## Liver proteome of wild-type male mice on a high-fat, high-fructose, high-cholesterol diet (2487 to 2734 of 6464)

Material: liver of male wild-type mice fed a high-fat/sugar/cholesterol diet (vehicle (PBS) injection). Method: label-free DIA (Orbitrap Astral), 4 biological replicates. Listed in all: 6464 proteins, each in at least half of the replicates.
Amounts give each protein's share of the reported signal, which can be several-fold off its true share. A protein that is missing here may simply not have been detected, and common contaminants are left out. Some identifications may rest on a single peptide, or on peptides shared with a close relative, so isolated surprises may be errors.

Rank,Symbol,Protein,Share (ppm)
2487,Tars2,"Threonine--tRNA ligase, mitochondrial",22
2488,Mrpl28,Large ribosomal subunit protein bL28m,22
2489,Galk2,N-acetylgalactosamine kinase,22
2490,Arpp19,cAMP-regulated phosphoprotein 19,22
2491,Ptar1,Protein prenyltransferase alpha subunit repeat containing 1,22
2492,C2cd2,C2 domain-containing protein 2,22
2493,Mmaa,"Methylmalonic aciduria type A homolog, mitochondrial",22
2494,Rdh11,Retinol dehydrogenase 11,22
2495,Rprd1b,Regulation of nuclear pre-mRNA domain-containing protein 1B,22
2496,Clcc1,Chloride channel CLIC-like protein 1,22
2497,Fetub,Fetuin-B,22
2498,Ppm1k,Protein phosphatase Mn(2+)-dependent 1K,22
2499,Mrps10,Small ribosomal subunit protein uS10m,22
2500,Kpna1,Importin subunit alpha-5,22
2501,Cstf2,Cleavage stimulation factor subunit 2,22
2502,Washc5,WASH complex subunit 5,22
2503,Arl6ip5,PRA1 family protein 3,22
2504,Hcls1,Hematopoietic lineage cell-specific protein,22
2505,Sntb2,Beta-2-syntrophin,22
2506,Man2b2,Epididymis-specific alpha-mannosidase,22
2507,Mcu,"Calcium uniporter protein, mitochondrial",22
2508,Pdcd10,Programmed cell death protein 10,22
2509,Cd2ap,CD2-associated protein,22
2510,Pigbos1,MCG1034862,22
2511,Fan1,Fanconi-associated nuclease 1,22
2512,Rnf213,E3 ubiquitin-protein ligase RNF213,22
2513,Ptgs1,Prostaglandin G/H synthase 1,22
2514,Ogt,UDP-N-acetylglucosamine--peptide N-acetylglucosaminyltransferase 110 kDa subunit,22
2515,Nhlrc2,NHL repeat-containing protein 2,22
2516,Pdk1,"[Pyruvate dehydrogenase (acetyl-transferring)] kinase isozyme 1, mitochondrial",22
2517,Rap1b,Ras-related protein Rap-1b,22
2518,Itih3,Inter-alpha-trypsin inhibitor heavy chain H3,22
2519,Sumo1,Small ubiquitin-related modifier 1,22
2520,Fkbp15,FK506-binding protein 15,22
2521,Pxn,Paxillin,22
2522,Ecpas,Proteasome adapter and scaffold protein ECM29,22
2523,Fxr1,RNA-binding protein FXR1,22
2524,Abcb8,Mitochondrial potassium channel ATP-binding subunit,22
2525,Yme1l1,ATP-dependent zinc metalloprotease YME1L1,22
2526,Nqo1,NAD(P)H dehydrogenase [quinone] 1,22
2527,Pex7,Peroxisomal targeting signal 2 receptor,22
2528,Arfgap1,ADP-ribosylation factor GTPase-activating protein 1,22
2529,Ptpa,Serine/threonine-protein phosphatase 2A activator,22
2530,Oxnad1,Oxidoreductase NAD-binding domain-containing protein 1,22
2531,Tsg101,Tumor susceptibility gene 101 protein,22
2532,Snrpd1,Small nuclear ribonucleoprotein Sm D1,21
2533,Uba2,SUMO-activating enzyme subunit 2,21
2534,Poll,DNA polymerase lambda,21
2535,Atxn10,Ataxin-10,21
2536,Prpf40a,Pre-mRNA-processing factor 40 homolog A,21
2537,Cherp,Calcium homeostasis endoplasmic reticulum protein,21
2538,Tiprl,TIP41-like protein,21
2539,Larp4b,La-related protein 4B,21
2540,Emc6,ER membrane protein complex subunit 6,21
2541,Naa50,N-alpha-acetyltransferase 50,21
2542,Nudt4,Diphosphoinositol polyphosphate phosphohydrolase 2,21
2543,Napg,Gamma-soluble NSF attachment protein,21
2544,Tln2,Talin-2,21
2545,Glyr1,Cytokine-like nuclear factor N-PAC,21
2546,Tma7,Translation machinery-associated protein 7,21
2547,Cul1,Cullin-1,21
2548,Fhl1,Four and a half LIM domains protein 1,21
2549,Atp6v1h,V-type proton ATPase subunit H,21
2550,Prkab1,5'-AMP-activated protein kinase subunit beta-1,21
2551,Mrpl10,Large ribosomal subunit protein uL10m,21
2552,Mpdu1,Mannose-P-dolichol utilization defect 1 protein,21
2553,Anp32e,Acidic leucine-rich nuclear phosphoprotein 32 family member E,21
2554,Cad,Multifunctional protein CAD,21
2555,Aga,N(4)-(beta-N-acetylglucosaminyl)-L-asparaginase,21
2556,Cdc5l,Cell division cycle 5-like protein,21
2557,Cul5,Cullin-5,21
2558,Erc1,ELKS/Rab6-interacting/CAST family member 1,21
2559,Pcna,Proliferating cell nuclear antigen,21
2560,Ap1s1,AP-1 complex subunit sigma-1A,21
2561,Srd5a1,3-oxo-5-alpha-steroid 4-dehydrogenase 1,21
2562,Cr1l,Complement component receptor 1-like protein,21
2563,Gltpd2,Glycolipid transfer protein domain-containing protein 2,21
2564,Smap2,Stromal membrane-associated protein 2,21
2565,Slk,STE20-like serine/threonine-protein kinase,21
2566,Snf8,Vacuolar-sorting protein SNF8,21
2567,Snap47,Synaptosomal-associated protein 47,21
2568,Baiap2,BAR/IMD domain-containing adapter protein 2,21
2569,Rac2,Ras-related C3 botulinum toxin substrate 2,21
2570,Ckap4,Cytoskeleton-associated protein 4,21
2571,Rabggtb,Geranylgeranyl transferase type-2 subunit beta,21
2572,Sirt3,NAD-dependent protein deacetylase sirtuin-3,21
2573,Glg1,Golgi apparatus protein 1,21
2574,Habp4,Intracellular hyaluronan-binding protein 4,21
2575,Aip,AH receptor-interacting protein,21
2576,Dhrs7b,Dehydrogenase/reductase SDR family member 7B,21
2577,Ppp2r5c,Serine/threonine-protein phosphatase 2A 56 kDa regulatory subunit gamma isoform,21
2578,Tmem109,Voltage-gated monoatomic cation channel TMEM109,21
2579,Apoc4,Apolipoprotein C-IV,21
2580,Pea15,Astrocytic phosphoprotein PEA-15,21
2581,Dpysl3,Dihydropyrimidinase-related protein 3,21
2582,Eif2b4,Translation initiation factor eIF2B subunit delta,21
2583,Vps36,Vacuolar protein-sorting-associated protein 36,21
2584,Abcf3,ATP-binding cassette sub-family F member 3,21
2585,Ccdc22,Coiled-coil domain-containing protein 22,21
2586,Ap3d1,AP-3 complex subunit delta-1,21
2587,Mfsd4b1,Sodium-dependent glucose transporter 1A,21
2588,Fbxo22,F-box only protein 22,20
2589,Huwe1,E3 ubiquitin-protein ligase HUWE1,20
2590,Btd,Biotinidase,20
2591,Chchd10,Coiled-coil-helix-coiled-coil-helix domain containing 10,20
2592,Enpp1,Ectonucleotide pyrophosphatase/phosphodiesterase family member 1,20
2593,Gfm2,"Ribosome-releasing factor 2, mitochondrial",20
2594,Fabp7,"Fatty acid-binding protein, brain",20
2595,Lrrfip2,Leucine-rich repeat flightless-interacting protein 2,20
2596,Epb41l4b,Band 4.1-like protein 4B,20
2597,Baz1b,Tyrosine-protein kinase BAZ1B,20
2598,Nsun2,RNA cytosine C(5)-methyltransferase NSUN2,20
2599,Rtn4ip1,"NAD(P)H oxidoreductase RTN4IP1, mitochondrial",20
2600,Chmp3,Charged multivesicular body protein 3,20
2601,Aurkaip1,Small ribosomal subunit protein mS38,20
2602,Ipo4,Importin-4,20
2603,Sh3glb2,Endophilin-B2,20
2604,Ssr2,Translocon-associated protein subunit beta,20
2605,Sec16b,Protein transport protein Sec16B,20
2606,Ptprd,Receptor-type tyrosine-protein phosphatase delta,20
2607,Amdhd2,N-acetylglucosamine-6-phosphate deacetylase,20
2608,Agt,Angiotensinogen,20
2609,Adprs,ADP-ribosylhydrolase ARH3,20
2610,Septin5,Septin-5,20
2611,Sar1a,Small COPII coat GTPase SAR1A,20
2612,Tmem254,Transmembrane protein 254,20
2613,Tnxb,Tenascin XB,20
2614,Gpam,"Glycerol-3-phosphate acyltransferase 1, mitochondrial",20
2615,Cygb,Cytoglobin,20
2616,Smarca2,SWI/SNF-related matrix-associated actin-dependent regulator of chromatin subfamily A member 2,20
2617,G6pc1,Glucose-6-phosphatase catalytic subunit 1,20
2618,Snap29,Synaptosomal-associated protein 29,20
2619,Cdc42bpb,Serine/threonine-protein kinase MRCK beta,20
2620,Scfd2,Sec1 family domain-containing protein 2,20
2621,Rbks,Ribokinase,20
2622,Xpo1,Exportin-1,20
2623,Dock10,Dedicator of cytokinesis protein 10,20
2624,Flii,Protein flightless-1 homolog,20
2625,Mrps30,Large ribosomal subunit protein mL65,20
2626,Asrgl1,Isoaspartyl peptidase/L-asparaginase,20
2627,Cyfip1,Cytoplasmic FMR1-interacting protein 1,20
2628,Prrc2a,Protein PRRC2A,20
2629,Xpo7,Exportin-7,20
2630,Paip1,Polyadenylate-binding protein-interacting protein 1,20
2631,Slc16a1,Monocarboxylate transporter 1,20
2632,Mrps35,Small ribosomal subunit protein mS35,20
2633,Senp8,Sentrin-specific protease 8,20
2634,Babam2,BRISC and BRCA1-A complex member 2,20
2635,Utrn,Utrophin,20
2636,Ahnak2,AHNAK nucleoprotein 2,20
2637,Esyt2,Extended synaptotagmin-2,20
2638,Chd4,Chromodomain-helicase-DNA-binding protein 4,20
2639,Dnajc7,DnaJ homolog subfamily C member 7,20
2640,Lcat,Phosphatidylcholine-sterol acyltransferase,20
2641,C1qb,Complement C1q subcomponent subunit B,20
2642,Son,Protein SON,20
2643,Dennd5b,DENN domain-containing protein 5B,20
2644,Pex16,Peroxisomal membrane protein PEX16,20
2645,F9,Coagulation factor IX,20
2646,Ssrp1,FACT complex subunit SSRP1,20
2647,Apoa5,Apolipoprotein A-V,20
2648,Rab24,Ras-related protein Rab-24,20
2649,Eng,Endoglin,20
2650,Nup214,Nuclear pore complex protein Nup214,20
2651,Igkv19-93,Immunoglobulin kappa chain variable 19-93,20
2652,Uqcc4,Ubiquinol-cytochrome c reductase complex assembly factor 4,20
2653,Arhgef12,Rho guanine nucleotide exchange factor 12,20
2654,Ufsp2,Ufm1-specific protease 2,20
2655,Snx27,Sorting nexin-27,19
2656,Snw1,SNW domain-containing protein 1,19
2657,Tfr2,Transferrin receptor protein 2,19
2658,Spag9,C-Jun-amino-terminal kinase-interacting protein 4,19
2659,Marcksl1,MARCKS-related protein,19
2660,Sptb,"Spectrin beta chain, erythrocytic",19
2661,Mtor,Serine/threonine-protein kinase mTOR,19
2662,Mrpl40,Large ribosomal subunit protein mL40,19
2663,Retreg3,Reticulophagy regulator 3,19
2664,Nudt16,U8 snoRNA-decapping enzyme,19
2665,Ghitm,Growth hormone-inducible transmembrane protein,19
2666,Selenop,Selenoprotein P,19
2667,Deptor,DEP domain-containing mTOR-interacting protein,19
2668,Nckap1,Nck-associated protein 1,19
2669,Cd99,CD99 antigen,19
2670,Rock1,Rho-associated protein kinase 1,19
2671,Akr1c20,Akr1c20 protein,19
2672,C4bpa,C4b-binding protein,19
2673,Rai14,Ankycorbin,19
2674,Cd82,CD82 antigen,19
2675,Rdh14,Retinol dehydrogenase 14,19
2676,Dctn3,Dynactin subunit 3,19
2677,Gpx3,Glutathione peroxidase 3,19
2678,Map1lc3b,Microtubule-associated protein 1 light chain 3 beta,19
2679,C2,Complement C2,19
2680,Ugt3a1,UDP-glucuronosyltransferase 3A1,19
2681,Fam234a,Protein FAM234A,19
2682,Uqcc3,Ubiquinol-cytochrome-c reductase complex assembly factor 3,19
2683,Tmem230,Transmembrane protein 230,19
2684,Rex1bd,Required for excision 1-B domain-containing protein,19
2685,Smc1a,Structural maintenance of chromosomes protein 1A,19
2686,Slc66a2,Solute carrier family 66 member 2,19
2687,Rhoc,Rho-related GTP-binding protein RhoC,19
2688,Abi1,Abl interactor 1,19
2689,Abcg8,ATP-binding cassette sub-family G member 8,19
2690,Ank1,Ankyrin-1,19
2691,Eif2b5,Translation initiation factor eIF2B subunit epsilon,19
2692,Dpy19l1,Protein C-mannosyl-transferase DPY19L1,19
2693,Szrd1,SUZ RNA-binding domain-containing,19
2694,Ube2r2,Ubiquitin-conjugating enzyme E2 R2,19
2695,Tmem43,Transmembrane protein 43,19
2696,Mrps2,Small ribosomal subunit protein uS2m,19
2697,Sf3b4,Splicing factor 3B subunit 4,19
2698,Mrps6,Small ribosomal subunit protein bS6m,19
2699,Akr1b10,aldose reductase,19
2700,Rbm17,Splicing factor 45,19
2701,Ggct,Gamma-glutamylcyclotransferase,19
2702,Rufy1,RUN and FYVE domain-containing protein 1,19
2703,Timm21,Mitochondrial import inner membrane translocase subunit Tim21,19
2704,Dnajc1,DnaJ homolog subfamily C member 1,19
2705,Tgoln1,Trans-Golgi network integral membrane protein 1,19
2706,Lin7c,Protein lin-7 homolog C,19
2707,Ppp2r2a,Serine/threonine-protein phosphatase 2A 55 kDa regulatory subunit B alpha isoform,19
2708,Prune1,Exopolyphosphatase PRUNE1,19
2709,Plac8,Placenta-specific gene 8 protein,19
2710,Dhrs3,Short-chain dehydrogenase/reductase 3,19
2711,Hmox2,Heme oxygenase 2,19
2712,Ppp1r2,Protein phosphatase inhibitor 2,19
2713,Uba3,NEDD8-activating enzyme E1 catalytic subunit,19
2714,Nup50,Nuclear pore complex protein Nup50,19
2715,Ube2h,Ubiquitin-conjugating enzyme E2 H,19
2716,Zfyve1,Zinc finger FYVE domain-containing protein 1,19
2717,Ccar2,Cell cycle and apoptosis regulator protein 2,19
2718,Nhlrc3,NHL repeat-containing protein 3,19
2719,Ptprs,Receptor-type tyrosine-protein phosphatase S,19
2720,Fcer1g,High affinity immunoglobulin epsilon receptor subunit gamma,19
2721,Smarca5,SWI/SNF-related matrix-associated actin-dependent regulator of chromatin subfamily A member 5,19
2722,Ube2g1,Ubiquitin-conjugating enzyme E2 G1,19
2723,Rufy3,Protein RUFY3,19
2724,Bola3,BolA-like protein 3,19
2725,Arih1,E3 ubiquitin-protein ligase ARIH1,19
2726,Tsr2,Pre-rRNA-processing protein TSR2 homolog,19
2727,Arf2,ADP-ribosylation factor 2,19
2728,Slc25a25,Mitochondrial adenyl nucleotide antiporter SLC25A25,19
2729,Tango2,Transport and Golgi organization 2 homolog,18
2730,Dtymk,Thymidylate kinase,18
2731,Rnf113a2,Ring finger protein 113A2,18
2732,Rnf185,E3 ubiquitin-protein ligase RNF185,18
2733,Drg1,Developmentally-regulated GTP-binding protein 1,18
2734,Afg1l,AFG1-like ATPase,18